Title: 3-oxoadipate CoA-transferase (atoA), Pseudomonas putida

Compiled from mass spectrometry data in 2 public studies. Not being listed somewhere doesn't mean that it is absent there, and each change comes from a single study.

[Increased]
rhamnolipid-producing Pseudomonas putida JAG1 (KT2440 derivative) cells grown in M9 mineral medium; acetate vs glucose as sole carbon source: 1.6-fold (n=5)

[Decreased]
Pseudomonas putida KT2440 cells; 0.5 uM PQQ vs DMSO, start-phase culture: 5.9-fold (n=4)
Pseudomonas putida KT2440 cells; 50 uM PQQ vs DMSO, start-phase culture: 6.1-fold (n=4)